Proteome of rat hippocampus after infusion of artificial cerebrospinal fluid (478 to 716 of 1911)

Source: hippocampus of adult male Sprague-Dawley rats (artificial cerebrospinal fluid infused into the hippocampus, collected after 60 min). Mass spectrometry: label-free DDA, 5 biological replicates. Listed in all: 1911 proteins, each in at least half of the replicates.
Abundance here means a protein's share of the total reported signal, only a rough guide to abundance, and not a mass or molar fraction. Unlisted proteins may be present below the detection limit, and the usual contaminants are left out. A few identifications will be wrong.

| gene name | name | abundance (%) | seen in |
| --- | --- | --- | --- |
| AABR07007121.1 | Ribosomal_L7Ae domain-containing protein | 0.025 | 5/5 |
| Ogdh | 2-oxoglutarate dehydrogenase complex component E1 | 0.025 | 5/5 |
| Sec22b | Vesicle-trafficking protein SEC22b | 0.025 | 5/5 |
| Pea15 | Astrocytic phosphoprotein PEA-15 | 0.024 | 5/5 |
| Ahcy | Adenosylhomocysteinase | 0.024 | 5/5 |
| Cct5 | T-complex protein 1 subunit epsilon | 0.024 | 5/5 |
| Ndufs4 | NADH dehydrogenase [ubiquinone] iron-sulfur protein 4, mitochondrial | 0.024 | 5/5 |
| Cap2 | Adenylyl cyclase-associated protein 2 | 0.024 | 5/5 |
| Cotl1 | Coactosin-like protein | 0.024 | 5/5 |
| Cndp2 | Cytosolic non-specific dipeptidase | 0.024 | 5/5 |
| Ndufb11 | NADH dehydrogenase (Ubiquinone) 1 beta subcomplex, 11 (Predicted) | 0.024 | 5/5 |
| Fahd2a | Oxaloacetate tautomerase Fahd2a, mitochondrial | 0.024 | 5/5 |
| Aldh6a1 | Aldehyde dehydrogenase family 6, subfamily A1, isoform CRA_b | 0.024 | 5/5 |
| Mifl2 | Macrophage migration inhibitory factor | 0.023 | 5/5 |
| Ak4 | Adenylate kinase 4, mitochondrial | 0.023 | 5/5 |
| Ppid | Peptidyl-prolyl cis-trans isomerase D | 0.023 | 5/5 |
| Ppm1e | Protein phosphatase 1E | 0.023 | 5/5 |
| Rpl14 | 60S ribosomal protein L14 | 0.023 | 5/5 |
| Uqcrh | Cytochrome b-c1 complex subunit 6, mitochondrial | 0.023 | 5/5 |
| Eif4b | Eukaryotic translation initiation factor 4B | 0.023 | 5/5 |
| Ubqln2 | Ubiquilin 2 | 0.023 | 5/5 |
| Iqsec1 | IQ motif and SEC7 domain-containing protein 1 | 0.023 | 5/5 |
| Gpd2 | Glycerol-3-phosphate dehydrogenase, mitochondrial | 0.023 | 5/5 |
| Cpne7 | Copine-7 | 0.023 | 5/5 |
| Rps19l2 | Ribosomal protein S19-like2 | 0.023 | 5/5 |
| Rpl6-ps1 | 60S ribosomal protein L6 | 0.023 | 5/5 |
| Rhoa | Transforming protein RhoA | 0.023 | 5/5 |
| Scamp1 | Secretory carrier-associated membrane protein 1 | 0.022 | 5/5 |
| Kif5c | Kinesin heavy chain isoform 5C | 0.022 | 5/5 |
| Ndufs8 | NADH dehydrogenase (Ubiquinone) Fe-S protein 8 (Predicted), isoform CRA_a | 0.022 | 5/5 |
| Rph3a | Rabphilin-3A | 0.022 | 5/5 |
| Cd9 | CD9 antigen | 0.022 | 4/5 |
| Sfxn3 | Sideroflexin-3 | 0.022 | 5/5 |
| Fabp7 | Fatty acid-binding protein, brain | 0.022 | 5/5 |
| Ran | GTP-binding nuclear protein Ran | 0.022 | 5/5 |
| Nsfl1c | NSFL1 cofactor p47 | 0.022 | 5/5 |
| Dnajc6 | DnaJ heat shock protein family (Hsp40) member C6 | 0.022 | 5/5 |
| Ptk2b | Protein-tyrosine kinase 2-beta | 0.022 | 5/5 |
| Rab11b | Ras-related protein Rab-11B | 0.022 | 5/5 |
| Pak3 | Serine/threonine-protein kinase PAK 3 | 0.022 | 5/5 |
| Necap1 | Adaptin ear-binding coat-associated protein 1 | 0.022 | 5/5 |
| Wasf1 | Actin-binding protein WASF1 | 0.022 | 5/5 |
| Akr1b1 | Aldo-keto reductase family 1 member B1 | 0.022 | 5/5 |
| Gad2 | Glutamate decarboxylase 2 | 0.022 | 5/5 |
| Cd47 | Leukocyte surface antigen CD47 | 0.021 | 5/5 |
| Negr1 | Neuronal growth regulator 1 | 0.021 | 5/5 |
| Fam49b | Fam49b protein | 0.021 | 5/5 |
| Pcmt1 | Protein-L-isoaspartate(D-aspartate) O-methyltransferase | 0.021 | 5/5 |
| L1cam | Neural cell adhesion molecule L1 | 0.021 | 5/5 |
| Aars1 | Alanine--tRNA ligase, cytoplasmic | 0.021 | 5/5 |
| Prdx3 | Peroxiredoxin 3 | 0.021 | 5/5 |
| Stx12 | Syntaxin-12 | 0.021 | 5/5 |
| Chchd3 | MICOS complex subunit | 0.021 | 5/5 |
| Aimp1 | Aminoacyl tRNA synthetase complex-interacting multifunctional protein 1 | 0.021 | 5/5 |
| Dynll1 | Dynein light chain 1, cytoplasmic | 0.021 | 5/5 |
| Hepacam | Hepatocyte cell adhesion molecule | 0.02 | 5/5 |
| Rpl12 | Large ribosomal subunit protein uL11 | 0.02 | 5/5 |
| Nebl | Nebulette | 0.02 | 5/5 |
| Gsta3 | Glutathione S-transferase alpha-3 | 0.02 | 5/5 |
| Vapb | Vesicle-associated membrane protein-associated protein B | 0.02 | 5/5 |
| Maoa | Amine oxidase | 0.02 | 5/5 |
| Cdc37 | Hsp90 co-chaperone Cdc37 | 0.02 | 5/5 |
| Slc2a3 | Solute carrier family 2, facilitated glucose transporter member 3 | 0.02 | 5/5 |
| Add3 | Gamma-adducin | 0.02 | 5/5 |
| Gmfb | Glia maturation factor beta | 0.02 | 5/5 |
| RGD1566085 | Phos_pyr_kin domain-containing protein | 0.02 | 5/5 |
| Gnaq | Guanine nucleotide binding protein, alpha q polypeptide, isoform CRA_a | 0.02 | 5/5 |
| Prkca | Protein kinase C | 0.02 | 5/5 |
| Omg | Oligodendrocyte-myelin glycoprotein | 0.02 | 5/5 |
| Hnrnpc | Heterogeneous nuclear ribonucleoprotein C | 0.02 | 5/5 |
| Gphn | Gephyrin | 0.02 | 5/5 |
| Csrp1 | Cysteine and glycine-rich protein 1 | 0.02 | 4/5 |
| Nptxr | Neuronal pentraxin receptor | 0.02 | 5/5 |
| Arf5 | ADP-ribosylation factor 5 | 0.02 | 5/5 |
| Slc6a17 | Sodium-dependent neutral amino acid transporter SLC6A17 | 0.02 | 5/5 |
| Ndufb4 | NADH:ubiquinone oxidoreductase subunit B4 | 0.019 | 5/5 |
| Scg2 | Secretogranin-2 | 0.019 | 5/5 |
| Hadha | Trifunctional enzyme subunit alpha, mitochondrial | 0.019 | 5/5 |
| Rad23b | UV excision repair protein RAD23 homolog B | 0.019 | 5/5 |
| Nipsnap2 | Glioblastoma amplified sequence | 0.019 | 5/5 |
| Hnrnpa3 | Heterogeneous nuclear ribonucleoprotein A3 | 0.019 | 5/5 |
| Hnrnpa1 | Heterogeneous nuclear ribonucleoprotein A1 | 0.019 | 5/5 |
| Dnaja2 | DnaJ homolog subfamily A member 2 | 0.019 | 5/5 |
| Ndufb8 | NADH dehydrogenase [ubiquinone] 1 beta subcomplex subunit 8, mitochondrial | 0.019 | 5/5 |
| Psmd2 | 26S proteasome non-ATPase regulatory subunit 2 | 0.019 | 5/5 |
| Slc32a1 | Vesicular inhibitory amino acid transporter | 0.019 | 5/5 |
| Rps2 | Small ribosomal subunit protein uS5 | 0.019 | 5/5 |
| Tpm1 | Tropomyosin 1, alpha, isoform CRA_p | 0.019 | 5/5 |
| Rhob | Rho-related GTP-binding protein RhoB | 0.019 | 5/5 |
| Ap1b1 | AP complex subunit beta | 0.019 | 5/5 |
| Pdhx | Dihydrolipoamide acetyltransferase component of pyruvate dehydrogenase complex | 0.019 | 5/5 |
| Epn1 | Epsin-1 | 0.019 | 5/5 |
| Dynll2 | Dynein light chain 2, cytoplasmic | 0.019 | 5/5 |
| LOC689899 | Similar to 60S ribosomal protein L23a | 0.019 | 5/5 |
| Ptma | Prothymosin alpha | 0.019 | 5/5 |
| Atp2b4 | Plasma membrane calcium-transporting ATPase 4 | 0.019 | 5/5 |
| Rock2 | Rho-associated protein kinase | 0.018 | 5/5 |
| Dst | Dystonin | 0.018 | 5/5 |
| Ddah2 | Putative hydrolase DDAH2 | 0.018 | 5/5 |
| Lrp1 | Prolow-density lipoprotein receptor-related protein 1 | 0.018 | 5/5 |
| Ndufa2 | NADH dehydrogenase [ubiquinone] 1 alpha subcomplex subunit 2 | 0.018 | 5/5 |
| Wipf3 | WAS/WASL-interacting protein family member 3 | 0.018 | 5/5 |
| Vcan | Versican core protein | 0.018 | 5/5 |
| Ctnnd2 | Catenin delta-2 | 0.018 | 5/5 |
| Sod2 | Superoxide dismutase [Mn], mitochondrial | 0.018 | 5/5 |
| Rpsa | Small ribosomal subunit protein uS2 | 0.018 | 5/5 |
| Ptn | Pleiotrophin | 0.018 | 5/5 |
| Calb1 | Calbindin | 0.018 | 5/5 |
| Gstp1 | Glutathione S-transferase P | 0.018 | 5/5 |
| Itpka | Inositol-trisphosphate 3-kinase A | 0.018 | 5/5 |
| Clip1 | CAP-Gly domain-containing linker protein 1 | 0.018 | 5/5 |
| Stum |  | 0.018 | 5/5 |
| Pitpna | Phosphatidylinositol transfer protein alpha isoform | 0.018 | 5/5 |
| Rps6 | Small ribosomal subunit protein eS6 | 0.018 | 5/5 |
| Septin2 | Septin-2 | 0.018 | 5/5 |
| Aqp4 | Aquaporin-4 | 0.018 | 5/5 |
| Gria1 | Glutamate receptor 1 | 0.018 | 5/5 |
| Efhd2 | EF-hand domain-containing protein D2 | 0.018 | 5/5 |
| Mtch2 | Mitochondrial carrier 2 | 0.017 | 5/5 |
| Ppp1cb | Serine/threonine-protein phosphatase PP1-beta catalytic subunit | 0.017 | 5/5 |
| Hibadh | 3-hydroxyisobutyrate dehydrogenase, mitochondrial | 0.017 | 5/5 |
| Sdhb | Succinate dehydrogenase [ubiquinone] iron-sulfur subunit, mitochondrial | 0.017 | 5/5 |
| Slc24a2 | Sodium/potassium/calcium exchanger 2 | 0.017 | 5/5 |
| Nnt | Nicotinamide nucleotide transhydrogenase | 0.017 | 5/5 |
| Vps35 | Vacuolar protein sorting-associated protein 35 | 0.017 | 5/5 |
| Cpe | Carboxypeptidase E | 0.017 | 5/5 |
| H1-0 | Histone H1.0 | 0.017 | 5/5 |
| Actc1 | Actin, alpha cardiac muscle 1 | 0.017 | 5/5 |
| Ppfia3 | Liprin-alpha-3 | 0.017 | 5/5 |
| Tst | Thiosulfate sulfurtransferase | 0.017 | 5/5 |
| Hnrnpm | Heterogeneous nuclear ribonucleoprotein M | 0.017 | 5/5 |
| Hprt1 | Hypoxanthine-guanine phosphoribosyltransferase | 0.017 | 5/5 |
| Sfpq | Splicing factor proline and glutamine-rich | 0.017 | 5/5 |
| Akr1b8 | Aldo-keto reductase family 1, member B8 | 0.017 | 5/5 |
| Aldh9a1 | 4-trimethylaminobutyraldehyde dehydrogenase | 0.017 | 5/5 |
| Hnrnpd | Heterogeneous nuclear ribonucleoprotein D0 | 0.017 | 5/5 |
| Gpr158 | Probable G-protein-coupled receptor 158 | 0.017 | 5/5 |
| Eif4h | Eukaryotic translation initiation factor 4H | 0.017 | 5/5 |
| Alcam | CD166 antigen | 0.016 | 5/5 |
| Slc8a1 | Sodium/calcium exchanger 1 | 0.016 | 5/5 |
| Homer1 | Homer protein homolog 1 | 0.016 | 5/5 |
| Napa | Alpha-soluble NSF attachment protein | 0.016 | 5/5 |
| Nt5dc3 | 5'-nucleotidase domain-containing 3 | 0.016 | 5/5 |
| Ndufc2 | NADH dehydrogenase [ubiquinone] 1 subunit C2 | 0.016 | 5/5 |
| Ndufa9 | NADH dehydrogenase [ubiquinone] 1 alpha subcomplex subunit 9, mitochondrial | 0.016 | 5/5 |
| Sept3 | Septin 3 | 0.016 | 5/5 |
| Klc1 | Kinesin light chain 1 | 0.016 | 5/5 |
| Slc1a4 | Neutral amino acid transporter ASCT1 | 0.016 | 5/5 |
| Macf1 | Microtubule-actin cross-linking factor 1 | 0.016 | 5/5 |
| Atp5f1e | ATP synthase F(1) complex subunit epsilon, mitochondrial | 0.016 | 5/5 |
| Pgm2l1 | Phosphoglucomutase 2-like 1 | 0.016 | 5/5 |
| Qdpr | Dihydropteridine reductase | 0.016 | 5/5 |
| Akap5 | A-kinase anchor protein 5 | 0.016 | 5/5 |
| Hnrnph1 | Heterogeneous nuclear ribonucleoprotein H | 0.016 | 5/5 |
| Khsrp | Far upstream element-binding protein 2 | 0.016 | 5/5 |
| Ivd | Isovaleryl-CoA dehydrogenase, mitochondrial | 0.016 | 5/5 |
| Dlg3 | Disks large homolog 3 | 0.016 | 5/5 |
| Acat2 | Acetyl-CoA acetyltransferase, cytosolic | 0.016 | 5/5 |
| Ogt | O-linked N-acetylglucosamine (GlcNAc) transferase (UDP-N-acetylglucosamine:polypeptide-N-acetylglucosaminyl transferase), isoform CRA_a | 0.016 | 5/5 |
| Rps3 | Small ribosomal subunit protein uS3 | 0.016 | 5/5 |
| Ndufb3 | NADH:ubiquinone oxidoreductase subunit B3 | 0.016 | 4/5 |
| Atic | Bifunctional purine biosynthesis protein ATIC | 0.016 | 5/5 |
| Otub1 | Ubiquitin thioesterase OTUB1 | 0.016 | 5/5 |
| St13 | Hsc70-interacting protein | 0.016 | 5/5 |
| Tceal6 | Transcription elongation factor A (SII)-like 6 | 0.016 | 5/5 |
| Cntnap1 | Contactin-associated protein 1 | 0.016 | 5/5 |
| Ndrg4 | Protein NDRG4 | 0.015 | 5/5 |
| Necab2 | N-terminal EF-hand calcium-binding protein 2 | 0.015 | 5/5 |
| Syngr3 | Synaptogyrin 3 | 0.015 | 5/5 |
| Aldh1l1 | 10-formyltetrahydrofolate dehydrogenase | 0.015 | 5/5 |
| Eif4a2 | Eukaryotic initiation factor 4A-II | 0.015 | 4/5 |
| Flot1 | Flotillin-1 | 0.015 | 5/5 |
| Camk1d | Calcium/calmodulin-dependent protein kinase ID | 0.015 | 5/5 |
| Cst3 | Cystatin-C | 0.015 | 5/5 |
| Ehd3 | EH domain-containing protein 3 | 0.015 | 5/5 |
| Pgrmc1 | Membrane-associated progesterone receptor component 1 | 0.015 | 5/5 |
| Myh9 | Myosin, heavy polypeptide 9, non-muscle | 0.015 | 5/5 |
| P4hb | Protein disulfide-isomerase | 0.015 | 5/5 |
| Bcap31 | B-cell receptor-associated protein 31 | 0.015 | 5/5 |
| Hyou1 | Hyou1 protein | 0.015 | 5/5 |
| Tmsb10 | Thymosin beta-10 | 0.015 | 5/5 |
| Rnf14 | RBR-type E3 ubiquitin transferase | 0.015 | 5/5 |
| Pdxp | Chronophin | 0.015 | 5/5 |
| Pdia6 | Protein disulfide-isomerase A6 | 0.015 | 5/5 |
| Sh3glb2 | Endophilin-B2 | 0.015 | 5/5 |
| Uqcrq | Cytochrome b-c1 complex subunit 8 | 0.015 | 5/5 |
| Serbp1 | SERPINE1 mRNA-binding protein 1 | 0.014 | 5/5 |
| Rps11 | Small ribosomal subunit protein uS17 | 0.014 | 5/5 |
| Ap3b2 | AP-3 complex subunit beta | 0.014 | 5/5 |
| Septin9 | Septin-9 | 0.014 | 5/5 |
| Pacs1 | Phosphofurin acidic cluster sorting protein 1 | 0.014 | 5/5 |
| Rasal1 | RAS protein activator like 1 (GAP1 like) (Predicted) | 0.014 | 5/5 |
| Ensa | Alpha-endosulfine | 0.014 | 5/5 |
| Ctsd | Cathepsin D | 0.014 | 5/5 |
| Glo1 | Lactoylglutathione lyase | 0.014 | 5/5 |
| Git1 | ARF GTPase-activating protein GIT1 | 0.014 | 5/5 |
| Ndufa13 | NADH:ubiquinone oxidoreductase subunit A13 | 0.014 | 5/5 |
| Lin7c | Protein lin-7 homolog C | 0.014 | 5/5 |
| Pak1 | Serine/threonine-protein kinase PAK 1 | 0.014 | 5/5 |
| Cox7a2l | Cytochrome c oxidase subunit 7A2-like | 0.014 | 5/5 |
| Rpl10a | Large ribosomal subunit protein uL1 | 0.014 | 5/5 |
| Agap3 | ArfGAP with GTPase domain, ankyrin repeat and PH domain 3 | 0.014 | 5/5 |
| D3ZJD3 | Ribosomal_L28e domain-containing protein | 0.014 | 5/5 |
| Diras2 | DIRAS family GTPase 2 | 0.014 | 5/5 |
| Pfdn2 | Prefoldin subunit 2 | 0.014 | 5/5 |
| Rps18l5 | Small ribosomal subunit protein uS13 | 0.014 | 5/5 |
| Actn2 | Actinin alpha 2 | 0.014 | 5/5 |
| Reep5 | Receptor expression-enhancing protein 5 | 0.014 | 5/5 |
| Actn4 | Alpha-actinin-4 | 0.014 | 5/5 |
| Anxa6 | Annexin | 0.014 | 5/5 |
| Pdcd6ip | Programmed cell death 6-interacting protein | 0.014 | 5/5 |
| Atp5mf | ATP synthase F(0) complex subunit f, mitochondrial | 0.014 | 4/5 |
| Eef1a2 | Elongation factor 1-alpha 2 | 0.014 | 4/5 |
| Sept6 | Septin 6 | 0.014 | 5/5 |
| Wfs1 | Wolfram syndrome 1 homolog (Human) | 0.014 | 5/5 |
| Mpp2 | MAGUK p55 subfamily member 2 | 0.013 | 5/5 |
| Eef1d | Elongation factor 1-delta | 0.013 | 5/5 |
| Ntm | Neurotrimin | 0.013 | 5/5 |
| Nudc | Nuclear migration protein nudC | 0.013 | 5/5 |
| Ugp2 | UTP--glucose-1-phosphate uridylyltransferase | 0.013 | 5/5 |
| Lancl1 | Glutathione S-transferase LANCL1 | 0.013 | 5/5 |
| Lrrc7 | Leucine-rich repeat-containing protein 7 | 0.013 | 5/5 |
| Rps28 | Small ribosomal subunit protein eS28 | 0.013 | 5/5 |
| Fkbp1a | Peptidyl-prolyl cis-trans isomerase FKBP1A | 0.013 | 4/5 |
| Dstn | Destrin | 0.013 | 5/5 |
| C1qbp | Complement component 1 Q subcomponent-binding protein, mitochondrial | 0.013 | 5/5 |
| Camk2d | Calcium/calmodulin-dependent protein kinase type II subunit delta | 0.013 | 5/5 |
| Rps4x-ps9 | 40S ribosomal protein S4 | 0.013 | 5/5 |
| Skp1 | S-phase kinase-associated protein 1 | 0.013 | 5/5 |
| Ampd2 | AMP deaminase 2 | 0.013 | 5/5 |
| Ddah1 | N(G),N(G)-dimethylarginine dimethylaminohydrolase 1 | 0.013 | 5/5 |
| Rrbp1 | Ribosome-binding protein 1 | 0.013 | 5/5 |
| A0A0G2K613 | Uncharacterized protein | 0.013 | 5/5 |
| Lap3 | Cytosol aminopeptidase | 0.013 | 5/5 |
| Rogdi | Protein rogdi homolog | 0.013 | 5/5 |
| Glod4 | Glyoxalase domain-containing protein 4 | 0.013 | 5/5 |
| Slc4a4 | Anion exchange protein | 0.013 | 4/5 |
| Psma1 | Proteasome subunit alpha type-1 | 0.013 | 5/5 |
| Adh4 | Alcohol dehydrogenase class-3 | 0.013 | 5/5 |